Cerebellar proteome of 10-day-old Pex2 knockout versus control mice

Without the peroxin PEX2, cells cannot import matrix enzymes into peroxisomes, and mice lacking it model the peroxisome biogenesis disorder Zellweger syndrome. Cerebellum from 10-day-old knockout pups was compared with that of littermates carrying one or two intact Pex2 copies. Myelination is under way at this age.

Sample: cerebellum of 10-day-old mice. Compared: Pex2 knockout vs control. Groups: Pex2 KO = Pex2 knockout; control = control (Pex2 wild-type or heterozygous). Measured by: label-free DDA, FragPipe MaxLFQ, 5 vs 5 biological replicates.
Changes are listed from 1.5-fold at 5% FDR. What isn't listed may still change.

Of 3410 proteins compared, 19 were higher and 26 lower in “Pex2 KO” than in “control”.

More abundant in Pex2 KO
Gene	Description	Fold change	Same direction in	q
Afp	Alpha-fetoprotein	4.3×	5/5	0.003
Mlf2	Myeloid leukemia factor 2	3.5×	5/5	0.001
Hmgcs2	Hydroxymethylglutaryl-CoA synthase, mitochondrial	3.4×	5/5	9e-05
Pex14	Peroxisomal membrane protein PEX14	2×	5/5	0.002
Crot	Peroxisomal carnitine O-octanoyltransferase	2×	5/5	0.002
Far1	Fatty acyl-CoA reductase 1	2×	5/5	0.001
Cat	Catalase	2×	5/5	5e-05
Lgmn	Legumain	1.9×	5/5	0.05
Vcan	Versican core protein	1.9×	5/5	0.0002
Cirbp	Cold-inducible RNA-binding protein	1.9×	5/5	5e-05
Ccs	Copper chaperone for superoxide dismutase	1.8×	5/5	0.006
Agt	Angiotensinogen	1.7×	5/5	0.04
Gstm1	Glutathione S-transferase Mu 1	1.7×	5/5	0.003
Glul	Glutamine synthetase	1.7×	5/5	0.01
Pdcd4	Programmed cell death protein 4	1.6×	5/5	0.01
Dnajb6	DnaJ homolog subfamily B member 6	1.6×	4/4	0.01
Cbs	Cystathionine beta-synthase	1.5×	5/5	0.04
Sparcl1	SPARC-like protein 1	1.5×	5/5	0.02
Tnc	Tenascin	1.5×	5/5	0.003

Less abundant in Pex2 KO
Gene	Description	Fold change	Same direction in	q
Hsd17b4	Peroxisomal multifunctional enzyme type 2	4.8×	5/5	3e-07
Scp2	Sterol carrier protein 2	4.2×	5/5	3e-07
Mbp	Myelin basic protein	3.1×	5/5	0.03
Acox1	Peroxisomal acyl-coenzyme A oxidase 1	3.1×	5/5	0.0008
Serpina1a	Alpha-1-antitrypsin 1-1	2.8×	3/3	0.001
Ca4	Carbonic anhydrase 4	2.6×	4/4	0.003
Mog	Myelin-oligodendrocyte glycoprotein	2.6×	3/3	0.03
Plp1	Myelin proteolipid protein	2.5×	5/5	0.03
Serpina1b	Alpha-1-antitrypsin 1-2	2.3×	5/5	0.01
Ugt8	2-hydroxyacylsphingosine 1-beta-galactosyltransferase	2.2×	5/5	0.003
C3	Complement C3	2.2×	5/5	0.005
Pzp	Pregnancy zone protein	2.2×	5/5	0.005
Aldh1a1	Aldehyde dehydrogenase 1A1	2.1×	2/2	0.003
Alb	Albumin	2.1×	5/5	0.002
Tf	Serotransferrin	2.1×	5/5	0.001
Mag	Myelin-associated glycoprotein	2×	5/5	0.04
Agps	Alkyldihydroxyacetonephosphate synthase, peroxisomal	1.9×	2/2	0.02
Sdf2l1	Stromal cell-derived factor 2-like protein 1	1.8×	5/5	0.004
Slc38a3	Sodium-coupled neutral amino acid transporter 3	1.7×	5/5	0.01
Cnp	2',3'-cyclic-nucleotide 3'-phosphodiesterase	1.6×	5/5	0.03
Zmym4	Zinc finger MYM-type protein 4	1.6×	5/5	0.003
Pgm5	Phosphoglucomutase-like protein 5	1.6×	5/5	0.04
Pgls	6-phosphogluconolactonase	1.5×	4/4	0.01
Tmem65	Transmembrane protein 65	1.5×	5/5	0.02
Cycs	Cytochrome c, somatic	1.5×	5/5	0.03
Snap25	Synaptosomal-associated protein 25	1.5×	5/5	0.02

Peroxisomal beta-oxidation enzymes (Hsd17b4, Scp2, Acox1) and Agps are reduced, while catalase, Pex14 and Far1 are higher. Major myelin proteins Mbp, Mog, Plp1, Mag and Cnp and the galactosylceramide synthase Ugt8 are lower, consistent with reduced myelination. Lower plasma proteins and higher alpha-fetoprotein likely reflect blood and systemic changes rather than cerebellar cells.